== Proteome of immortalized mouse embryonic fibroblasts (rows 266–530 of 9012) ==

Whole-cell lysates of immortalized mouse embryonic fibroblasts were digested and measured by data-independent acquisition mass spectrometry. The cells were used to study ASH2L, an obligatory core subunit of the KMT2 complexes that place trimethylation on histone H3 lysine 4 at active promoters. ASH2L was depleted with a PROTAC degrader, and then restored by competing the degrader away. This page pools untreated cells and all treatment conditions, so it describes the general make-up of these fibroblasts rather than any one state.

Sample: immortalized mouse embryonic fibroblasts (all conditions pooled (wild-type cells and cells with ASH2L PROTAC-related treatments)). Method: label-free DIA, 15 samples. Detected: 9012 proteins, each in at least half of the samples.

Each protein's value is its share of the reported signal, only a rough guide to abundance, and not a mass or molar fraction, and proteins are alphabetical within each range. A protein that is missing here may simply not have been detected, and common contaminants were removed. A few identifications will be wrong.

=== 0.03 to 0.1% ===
Aars1 – Alanine--tRNA ligase, cytoplasmic
Abracl – Costars family protein ABRACL
Aco2 – Aconitate hydratase, mitochondrial
Acot7 – Cytosolic acyl coenzyme A thioester hydrolase
Actr1a – Alpha-centractin
Actr2 – Actin-related protein 2
Actr3 – Actin-related protein 3
Adh5 – Alcohol dehydrogenase class-3
Afdn – Afadin
Ahcy – Adenosylhomocysteinase
Ahnak2 – AHNAK nucleoprotein 2
Akr1b1 – Aldo-keto reductase family 1 member B1
Anp32a – Acidic leucine-rich nuclear phosphoprotein 32 family member A
Anp32b – Acidic leucine-rich nuclear phosphoprotein 32 family member B
Anxa3 – Annexin A3
Anxa6 – Annexin A6
Arf4 – ADP-ribosylation factor 4
Arfgap3 – ADP-ribosylation factor GTPase-activating protein 3
Arpc1b – Actin-related protein 2/3 complex subunit 1B
Arpc2 – Actin-related protein 2/3 complex subunit 2
Arpc4 – Actin-related protein 2/3 complex subunit 4
Arpc5 – Actin-related protein 2/3 complex subunit 5
Asl – Argininosuccinate lyase
Asns – Asparagine synthetase [glutamine-hydrolyzing]
Atox1 – Copper transport protein ATOX1
Atp11a – Phospholipid-transporting ATPase IH
Atp1a1 – Sodium/potassium-transporting ATPase subunit alpha-1
Atp5f1c – ATP synthase F(1) complex subunit gamma, mitochondrial
Atp5f1d – ATP synthase F(1) complex subunit delta, mitochondrial
Atp5mk – ATP synthase F(0) complex subunit k, mitochondrial
Atp5pb – ATP synthase peripheral stalk subunit b, mitochondrial
Atp5pd – ATP synthase peripheral stalk subunit d, mitochondrial
Atp5po – ATP synthase peripheral stalk subunit OSCP, mitochondrial
Atxn1 – Ataxin-1
Banf1 – Barrier-to-autointegration factor
Baz1b – Tyrosine-protein kinase BAZ1B
Btf3 – Transcription factor BTF3
Bzw1 – eIF5-mimic protein 2
C1qbp – Complement component 1 Q subcomponent-binding protein, mitochondrial
Cab39 – Calcium-binding protein 39
Cacybp – Calcyclin-binding protein
Cad – Multifunctional protein CAD
Cand1 – Cullin-associated NEDD8-dissociated protein 1
Capg – Macrophage-capping protein
Capn2 – Calpain-2 catalytic subunit
Capns1 – Calpain small subunit 1
Capza2 – F-actin-capping protein subunit alpha-2
Capzb – F-actin-capping protein subunit beta
Cavin1 – Caveolae-associated protein 1
Cct5 – T-complex protein 1 subunit epsilon
Cct6a – T-complex protein 1 subunit zeta
Cct7 – T-complex protein 1 subunit eta
Cdc42 – Cell division control protein 42 homolog
Cdh2 – Cadherin-2
Clic1 – Chloride intracellular channel protein 1
Clic4 – Chloride intracellular channel protein 4
Clip1 – CAP-Gly domain-containing linker protein 1
Clta – Clathrin light chain A
Cltc – Clathrin heavy chain 1
COA4 – Cytochrome c oxidase assembly factor 4 homolog, mitochondrial
Col12a1 – Collagen alpha-1(XII) chain
Cotl1 – Coactosin-like protein
Cox4i1 – Cytochrome c oxidase subunit 4 isoform 1, mitochondrial
Cox5a – Cytochrome c oxidase subunit 5A, mitochondrial
Cox5b – Cytochrome c oxidase subunit 5B, mitochondrial
Cox6b1 – Cytochrome c oxidase subunit 6B1
Cox6c – Cytochrome c oxidase subunit 6C
Cox7a2 – Cytochrome c oxidase subunit 7A2, mitochondrial
Cpq – Carboxypeptidase Q
Csde1 – Cold shock domain-containing protein E1
Csl – Citrate synthase
Csrp2 – Cysteine and glycine-rich protein 2
Cttn – Src substrate cortactin
Ctu2 – Cytoplasmic tRNA 2-thiolation protein 2
Cyb5b – Cytochrome b5 type B
Ddost – Dolichyl-diphosphooligosaccharide--protein glycosyltransferase 48 kDa subunit
Ddx3x – ATP-dependent RNA helicase DDX3X
Ddx52 – Probable ATP-dependent RNA helicase DDX52
Dlat – Dihydrolipoyllysine-residue acetyltransferase component of pyruvate dehydrogenase complex, mitochondrial
Dpysl2 – Dihydropyrimidinase-related protein 2
Dpysl3 – Dihydropyrimidinase-related protein 3
Dync1h1 – Cytoplasmic dynein 1 heavy chain 1
Dynll1 – Dynein light chain 1, cytoplasmic
Eef1akmt1 – EEF1A lysine methyltransferase 1
Eif1ax – Eukaryotic translation initiation factor 1A, X-chromosomal
Eif2s1 – Eukaryotic translation initiation factor 2 subunit 1
Eif2s3x – Eukaryotic translation initiation factor 2 subunit 3, X-linked
Eif3a – Eukaryotic translation initiation factor 3 subunit A
Eif4h – Eukaryotic translation initiation factor 4H
Eogt – EGF domain-specific O-linked N-acetylglucosamine transferase
Ezr – Ezrin
Fkbp10 – Peptidyl-prolyl cis-trans isomerase FKBP10
Fkbp4 – Peptidyl-prolyl cis-trans isomerase FKBP4
Fn1 – Fibronectin
Fundc2 – FUN14 domain-containing protein 2
G3bp1 – Ras GTPase-activating protein-binding protein 1
Gars1 – Glycine--tRNA ligase
Gdi2 – Rab GDP dissociation inhibitor beta
Glud1 – Glutamate dehydrogenase 1, mitochondrial
Gnai2 – Guanine nucleotide-binding protein G(i) subunit alpha-2
Gnas – Guanine nucleotide-binding protein G(s) subunit alpha isoforms XLas
Gnb2 – Guanine nucleotide-binding protein G(I)/G(S)/G(T) subunit beta-2
Gng12 – Guanine nucleotide-binding protein G(I)/G(S)/G(O) subunit gamma-12
Got2 – Aspartate aminotransferase, mitochondrial
Gpi – Glucose-6-phosphate isomerase
Gsto1 – Glutathione S-transferase omega-1
Gstp1 – Glutathione S-transferase P 1
H2az1 – Histone H2A.Z
H6pd – GDH/6PGL endoplasmic bifunctional protein
Hint1 – Adenosine 5'-monophosphoramidase HINT1
Hmga1 – High mobility group protein HMG-I/HMG-Y
Hmga2 – High mobility group protein HMGI-C
Hmgb1 – High mobility group protein B1
Hnrnpa0 – Heterogeneous nuclear ribonucleoprotein A0
Hnrnpc – Heterogeneous nuclear ribonucleoproteins C1/C2
Hnrnpf – Heterogeneous nuclear ribonucleoprotein F
Hnrnph1 – Heterogeneous nuclear ribonucleoprotein H
Hnrnpl – Heterogeneous nuclear ribonucleoprotein L
Hnrnpm – Heterogeneous nuclear ribonucleoprotein M
Hnrnpr – Heterogeneous nuclear ribonucleoprotein Q
Hsdl1 – Inactive hydroxysteroid dehydrogenase-like protein 1
Hspa1b – Heat shock 70 kDa protein 1B
Idh3a – Isocitrate dehydrogenase [NAD] subunit alpha, mitochondrial
Itgb1 – Integrin beta-1
Itgb3 – Integrin beta-3
Kif5c – Kinesin heavy chain isoform 5C
Klhl9 – Kelch-like protein 9
Lamc1 – Laminin subunit gamma-1
Lamp1 – Lysosome-associated membrane glycoprotein 1
Lamp2 – Lysosome-associated membrane glycoprotein 2
Lars1 – Leucine--tRNA ligase, cytoplasmic
Lasp1 – LIM and SH3 domain protein 1
Lgals3 – Galectin-3
Lipa – Lysosomal acid lipase/cholesteryl ester hydrolase
Lpp – Lipoma-preferred partner homolog
Lrrc59 – Leucine-rich repeat-containing protein 59
Lrrfip2 – Leucine-rich repeat flightless-interacting protein 2
Macf1 – Microtubule-actin cross-linking factor 1, isoforms 1/2/3/4
Map4 – Microtubule-associated protein 4
Mapre1 – Microtubule-associated protein RP/EB family member 1
Marcks – Myristoylated alanine-rich C-kinase substrate
Mcl1 – Induced myeloid leukemia cell differentiation protein Mcl-1 homolog
Mdh1 – Malate dehydrogenase, cytoplasmic
Mtap – S-methyl-5'-thioadenosine phosphorylase
Mtatp8 – ATP synthase F(0) complex subunit 8
Mtco2 – Cytochrome c oxidase subunit 2
Mvp – Major vault protein
Myo1d – Unconventional myosin-Id
Myo5a – Unconventional myosin-Va
Ndufa4 – Cytochrome c oxidase subunit NDUFA4
Nedd4 – E3 ubiquitin-protein ligase NEDD4
Nifk – MKI67 FHA domain-interacting nucleolar phosphoprotein
Nono – Non-POU domain-containing octamer-binding protein
P4ha1 – Prolyl 4-hydroxylase subunit alpha-1
Pa2g4 – Proliferation-associated protein 2G4
Pabpc1 – Polyadenylate-binding protein 1
Pafah1b1 – Platelet-activating factor acetylhydrolase IB subunit beta
Park7 – Parkinson disease protein 7 homolog
Pcbp1 – Poly(rC)-binding protein 1
Pck2 – Phosphoenolpyruvate carboxykinase [GTP], mitochondrial
Pdap1 – 28 kDa heat- and acid-stable phosphoprotein
Pdha1 – Pyruvate dehydrogenase E1 component subunit alpha, somatic form, mitochondrial
Pdia4 – Protein disulfide-isomerase A4
Pdlim5 – PDZ and LIM domain protein 5
Pgd – 6-phosphogluconate dehydrogenase, decarboxylating
Pgrmc1 – Membrane-associated progesterone receptor component 1
Phldb2 – Pleckstrin homology-like domain family B member 2
Plod1 – Procollagen-lysine,2-oxoglutarate 5-dioxygenase 1
Plod3 – Multifunctional procollagen lysine hydroxylase and glycosyltransferase LH3
Pls3 – Plastin-3
Polr3a – DNA-directed RNA polymerase subunit
Pom121 – Nuclear envelope pore membrane protein POM 121
Ppa1 – Inorganic pyrophosphatase
Ppp1ca – Serine/threonine-protein phosphatase PP1-alpha catalytic subunit
Prdx5 – Peroxiredoxin-5, mitochondrial
Prdx6 – Peroxiredoxin-6
Prep – Prolyl endopeptidase
Prkcsh – Glucosidase 2 subunit beta
Prmt1 – Protein arginine N-methyltransferase 1
Prpf8 – Pre-mRNA-processing-splicing factor 8
Psma5 – Proteasome subunit alpha type-5
Psma7 – Proteasome subunit alpha type-7
Psmb6 – Proteasome subunit beta type-6
Psmc1 – 26S proteasome regulatory subunit 4
Psmd1 – 26S proteasome non-ATPase regulatory subunit 1
Psmd2 – 26S proteasome non-ATPase regulatory subunit 2
Ptbp1 – Polypyrimidine tract-binding protein 1
Ptms – Parathymosin
Rab10 – Ras-related protein Rab-10
Rab11b – Ras-related protein Rab-11B
Rab1a – Ras-related protein Rab-1A
Rab2a – Ras-related protein Rab-2A
Rab5c – Ras-related protein Rab-5C
Rab6a – Ras-related protein Rab-6A
Rab7a – Ras-related protein Rab-7a
Rac1 – Ras-related C3 botulinum toxin substrate 1
Rac3 – Ras-related C3 botulinum toxin substrate 3
Ranbp1 – Ran-specific GTPase-activating protein
Rap1b – Ras-related protein Rap-1b
Rars1 – Arginine--tRNA ligase, cytoplasmic
Rbm3 – RNA-binding protein 3
Rcn3 – Reticulocalbin-3
Rnh1 – Ribonuclease inhibitor
Rpl10 – Large ribosomal subunit protein uL16
Rpl37a – Large ribosomal subunit protein eL43
Rpl38 – Large ribosomal subunit protein eL38
Rpn1 – Dolichyl-diphosphooligosaccharide--protein glycosyltransferase subunit 1
Rps10 – Small ribosomal subunit protein eS10
Rps15 – Small ribosomal subunit protein uS19
Rps17 – Small ribosomal subunit protein eS17
Rps27l – Small ribosomal subunit protein eS27-like
Rps29 – Small ribosomal subunit protein uS14
Rrbp1 – Ribosome-binding protein 1
Rsu1 – Ras suppressor protein 1
Ruvbl2 – RuvB-like 2
Sar1a – Small COPII coat GTPase SAR1A
Septin11 – Septin-11
Septin2 – Septin-2
Septin7 – Septin-7
Serbp1 – SERPINE1 mRNA-binding protein 1
Serpinb6 – Serpin B6
Set – Protein SET
Sh3bgrl – Adapter Sh3bgrl
Shmt2 – Serine hydroxymethyltransferase, mitochondrial
Slc4a7 – Sodium bicarbonate cotransporter 3
Snd1 – Staphylococcal nuclease domain-containing protein 1
Snu13 – NHP2-like protein 1
Srm – Spermidine synthase
Srsf1 – Serine/arginine-rich splicing factor 1
Srsf2 – Serine/arginine-rich splicing factor 2
Srsf4 – Serine/arginine-rich splicing factor 4
Srsf7 – Serine/arginine-rich splicing factor 7
Ssr1 – Translocon-associated protein subunit alpha
Ssr4 – Translocon-associated protein subunit delta
St13 – Hsc70-interacting protein
Stip1 – Stress-induced-phosphoprotein 1
Sumo2 – Small ubiquitin-related modifier 2
Tagln3 – Transgelin-3
Taldo1 – Transaldolase
Tcp1 – T-complex protein 1 subunit alpha
Thbs1 – Thrombospondin-1
Tkt – Transketolase
Tln1 – Talin-1
Tmed10 – Transmembrane emp24 domain-containing protein 10
Tomm34 – Mitochondrial import receptor subunit TOM34
Tubb6 – Tubulin beta-6 chain
Txlna – Alpha-taxilin
Txndc5 – Thioredoxin domain-containing protein 5
Uba1 – Ubiquitin-like modifier-activating enzyme 1
Ube2d3 – Ubiquitin-conjugating enzyme E2 D3
Ube2t – Ubiquitin-conjugating enzyme E2 T
Ube2v2 – Ubiquitin-conjugating enzyme E2 variant 2
Usp14 – Ubiquitin carboxyl-terminal hydrolase 14
Utrn – Utrophin
Vapa – Vesicle-associated membrane protein-associated protein A
Vars1 – Valine--tRNA ligase
Vat1 – Synaptic vesicle membrane protein VAT-1 homolog
Vdac1 – Non-selective voltage-gated ion channel VDAC1
Vdac2 – Non-selective voltage-gated ion channel VDAC2
Vdac3 – Non-selective voltage-gated ion channel VDAC3
Vwa5a – von Willebrand factor A domain-containing protein 5A
Washc2 – WASH complex subunit 2
Xpo5 – Exportin-5
Ywhah – 14-3-3 protein eta
Zyx – Zyxin